## Anopheles gambiae AGAP007128 Ribosome biogenesis protein BOP1 homolog

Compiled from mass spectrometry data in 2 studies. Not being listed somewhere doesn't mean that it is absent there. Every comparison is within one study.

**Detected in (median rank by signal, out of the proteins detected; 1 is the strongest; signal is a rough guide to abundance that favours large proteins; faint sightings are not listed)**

• Ag55 cells (Anopheles gambiae with Autographa californica multiple nucleopolyhedrovirus) | rank 820 of 1300 (1 study)
• salivary gland | rank 1200 of 2600 (1 study)
• salivary gland (Anopheles gambiae with Plasmodium berghei) | rank 1400 of 3000 (1 study)